**GGA2, ADP-ribosylation factor-binding protein GGA2 in Saccharomyces cerevisiae**

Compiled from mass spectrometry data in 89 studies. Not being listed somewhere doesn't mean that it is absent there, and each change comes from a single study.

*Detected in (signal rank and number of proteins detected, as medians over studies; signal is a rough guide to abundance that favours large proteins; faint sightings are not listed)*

- cultured cells  rank 740 of 3000 (82 studies, middle half 620 to 900)
- meiotic cells  rank 860 of 2600 (1 study)
- colonies  rank 1100 of 2500 (1 study)

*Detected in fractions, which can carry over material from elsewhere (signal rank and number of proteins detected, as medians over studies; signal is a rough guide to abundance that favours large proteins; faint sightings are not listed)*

- cultured cells, crude membranes  rank 280 of 3500 (1 study)
- cultured cells, 78,000 g pellet  rank 410 of 2800 (1 study)
- cultured cells, 24,000 g pellet  rank 490 of 3400 (1 study)
- cultured cells, 12,000 g pellet  rank 600 of 3600 (1 study)
- cultured cells, soluble fraction  rank 560 of 2400 (2 studies, 440 to 680)
- cultured cells, nucleus  rank 680 of 3300 (1 study)
- cultured cells, cytosol  rank 600 of 2600 (1 study)
- cultured cells, insoluble fraction  rank 740 of 3300 (1 study)
- cultured cells, 6,000 g pellet  rank 1000 of 4000 (1 study)
- cultured cells, 1,000 g pellet  rank 1000 of 3900 (1 study)
- cultured cells, mitochondria  rank 1100 of 4100 (1 study)
- cultured cells, chromatin  rank 1300 of 4600 (1 study)

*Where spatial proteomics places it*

- golgi apparatus  yeast cells
- Golgi apparatus  yeast cells

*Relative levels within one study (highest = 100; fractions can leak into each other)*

- fractions of cultured cells: crude membranes 100, whole 74, carbonate-washed membranes 36, ER membranes, Rtn1 immunoisolation 27

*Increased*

- 42 °C for 30 min vs 25 °C, in Saccharomyces cerevisiae cultures (total lysate): 1.7x (n=3)
- 42 °C for 30 min vs 25 °C, Hsf1-depleted Msn2/4-deleted cells, in Saccharomyces cerevisiae anchor-away strain cells: 1.6x (n=3)

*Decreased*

- 46 °C for 10 min vs 25 °C, in soluble fraction of Saccharomyces cerevisiae cultures: 2.6x (n=3)
- 46 °C for 30 min vs 25 °C, in soluble fraction of Saccharomyces cerevisiae cultures: 10x (n=3)

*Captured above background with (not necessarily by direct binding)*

- eGFP-Atg8 pull-down (wild-type Ede1) vs untagged control, in anti-GFP pull-downs from rapamycin-treated Saccharomyces cerevisiae cells: 9.9x (n=4)

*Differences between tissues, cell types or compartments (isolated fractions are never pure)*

- pellet vs supernatant fraction, unstressed, in high-speed sedimentation fractions of cross-linked lysate of Saccharomyces cerevisiae cells expressing Myc-tagged Tpk3: 2.1x lower (n=3)

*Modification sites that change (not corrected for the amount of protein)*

- S182 phosphorylation (P38817): rim15 deletion vs wild type, both treated with rapamycin for 1 h, in Saccharomyces cerevisiae cells grown in synthetic dextrose complete medium: 3.1x lower (n=3)
- S182 phosphorylation (P38817): rapamycin for 1 h vs untreated, in npr1 deletion cells, in Saccharomyces cerevisiae cells grown in synthetic dextrose complete medium: 2.2x higher (n=3)
- S2 phosphorylation (P38817): nitrogen starvation vs exponential growth, wild type, in Saccharomyces cerevisiae wild-type cells grown in synthetic dextrose complete medium: 1.7x lower (n=6)
- S6 phosphorylation (P38817): nitrogen starvation vs exponential growth, wild type, in Saccharomyces cerevisiae wild-type cells grown in synthetic dextrose complete medium: 2.7x lower (n=6)
- S8 phosphorylation (P38817): nitrogen starvation vs exponential growth, wild type, in Saccharomyces cerevisiae wild-type cells grown in synthetic dextrose complete medium: 1.8x lower (n=6)